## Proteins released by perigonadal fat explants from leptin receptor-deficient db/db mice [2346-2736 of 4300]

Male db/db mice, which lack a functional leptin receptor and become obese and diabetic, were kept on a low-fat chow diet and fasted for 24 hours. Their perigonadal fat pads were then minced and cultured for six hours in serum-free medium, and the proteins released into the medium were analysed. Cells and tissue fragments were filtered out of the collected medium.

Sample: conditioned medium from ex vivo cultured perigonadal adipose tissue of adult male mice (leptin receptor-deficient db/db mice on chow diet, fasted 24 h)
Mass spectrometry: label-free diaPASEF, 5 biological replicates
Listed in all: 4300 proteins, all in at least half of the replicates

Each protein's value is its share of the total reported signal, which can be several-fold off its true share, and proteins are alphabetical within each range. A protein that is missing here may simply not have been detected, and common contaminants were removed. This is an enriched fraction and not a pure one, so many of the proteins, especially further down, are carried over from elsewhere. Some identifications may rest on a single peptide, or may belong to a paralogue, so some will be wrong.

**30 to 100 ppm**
Acadsb
Agrn
Aifm2
Aldh16a1
Alkbh3
Anapc13
Ankdd1b
Anpep
Api5
Arf6
Arfip2
Arg1
Arhgap17
Arhgef12
Arl2
Arl6ip5
Arl8a
Armc6
Atg5
Atpaf1
Bag2
Bccip
Bche
Bcl10
Bicd2
Birc6
Bloc1s2
Bmp1
Bnip3l
Btf3
C1qb
Cask
Cbfb
Cbl
Cc2d2a
Ccm2
Cd163
Cd300ld3
Cd68
Cdc34
Cdc5l
Clasp1
Col6a5
Copz2
Cpt2
Crot
Csnk2a1
Csnk2b
Ctla2a
Ctps1
Cul1
Cul2
Ddhd2
Dhx32
Dock2
Dohh
Dpp9
Dpt
Eef1a2
Eif4g3
Enpp2
Epb41
Epn2
Eps8
Esam
Fahd1
FAM120A
Fblim1
Fbxo6
Fkbp15
Fmo1
Fscn1
Gapvd1
Ggt5
Gls
Gmps
Gorasp1
Gprin3
Gsdmd
H1-0
Hspb7
Icam2
Ifit3
Ift22
Igkv9-120
Il3ra
Inpp5k
Itgbl1
Khdrbs1
Klhdc4
Ktn1
Lacc1
Lamp1
Larp4
Ldlr
Lgals12
Lgalsl
Lipa
Lrrfip2
Lyn
Lyrm4
Lyrm7
Lyz1
M6pr
Macrod1
Man2b2
Mapkapk2
Mapre2
Mars1
Matn2
Matr3
Mccc1
Mcrip1
Mindy3
Mpp7
Mrpl40
Msi2
Msrb3
Mtco2
Mtss1
Ndel1
Ndufa2
Ndufs4
Ndufv2
Nmt2
Nt5c3a
Nudcd3
Numa1
Ogfr
Olfm1
Oxsm
Papss2
Pcnp
Pcyt1a
Pde4dip
Pex14
Pgam5
Pid1
Plaur
Plek
Plekho2
Plin2
Pnkp
Pnn
Pnpo
Polr2h
Pon3
Ppie
Ppp2r5c
Ppp4r1
Ppp4r2
Ppp6c
Prdx4
Prkag1
Proc
Pros1
Prrc2a
Psmg1
Ptprm
Ptx3
Rabgap1
Raly
Rbms2
Rbpms
Renbp
Ripk1
Rnf25
Rock1
Rp2
Rpa3
Rpl30
Rrm2b
Scd1
Scfd2
Scrib
Scrn2
Sec24a
Selenow
Sema7a
Sh3bp1
Skic8
Snrpa
Snx27
Sp100
Stx8
Sult1a1
Supt5h
Svep1
Syne1
Tbc1d5
Timm8b
Tmem167a
Top2b
Tor1aip1
Tpk1
Trappc2
Treml1
Trex1
Tstd3
U2af1
Ube2f
Ube2q1
Ufsp2
Usp15
Usp7
Usp8
Vhl
Vma22
Vps4b
Vrk1
Vtn
Washc3
Washc4
Wdfy1
Wipi1
Zfpl1

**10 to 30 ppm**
Aagab
Adprm
Aida
Akap1
Ankle2
Apbb1ip
Arhgef1
Arhgef6
Arrb2
Asap1
Atp5f1d
Atp6ap1
Atp6ap2
Axl
Bzw1
C8b
Castor1
Ccdc91
Ccdc93
Cd109
Cd1d1
Chmp6
Commd8
Cops7b
Cox4i1
Cox5a
Crppa
Csnk1d/Csnk1e
Cstf2
Cuedc1
Cul5
Dennd10
Dguok
Dhx15
Dnajb6
Dnajc24
Dr1
Edc4
Efnb2
Eif1ax
Emilin2
Ephb2
Exosc4
Fam177a1
Fam98a
Fbp1
Fbxo7
Fkbp8
Fut11
Galk1
Gas1
Get4
Gfpt1
Gna13
Gnai3
Gnao1
Gnl1
Gon7
Hikeshi
Ier3ip1
Ift25
Igsf8
Kif1c
Klc2
Krt18
Kxd1
Larp1
Limch1
Map2k2
Map4k4
Metap1
Mfap5
Mid1ip1
Mindy2
Mknk1
Mmab
Mmp12
Mov10
Mtarc2
Mthfs
Mtx2
Naa10
Nherf2
Nipsnap2
Nrbf2
Ntan1
Ntaq1
Ntrk2
Nudt14
Nudt8
Nup50
Nup62
Ovca2
Paip1
Parp1
Pcm1
Pcyox1
Pde6d
Pef1
Pet117
Pggt1b
Pih1d1
Plac9
Polr2d
Ppp1r11
Ppp1r14a
Ppp1r1a
Ppt1
Prkcd
Prkra
Pspc1
Ptk2
Ptpn12
R3hcc1
Rab31
Rad21
Rbm25
Rcsd1
Retnlg
Rigi
RO60
Robo4
Rpap3
Rpl26
Rpn1
Rraga
Sar1a
Sart1
Selenof
Sf3a3
Sf3b3
Sntb2
Snx24
Son
Spp1
Srrt
Srsf6
Srsf9
Ssrp1
Stk4
Stx17
Suox
Tatdn1
Tbc1d10b
Tbc1d15
Tbl2
Tdrd7
Tfrc
Thsd7a
Thy1
Tmem43
Tnfaip8
Tnpo3
Tomm70
Tppp
Tprkb
Tra2b
Trappc2l
Tsfm
Tst
Ttc32
Ubl5
Ubp1
Ubxn6
Ubxn7
Uprt
Uqcc1
Uqcrb
Urm1
Vps11
Vps33a
Vps50
Vti1a
Washc1
Wdr37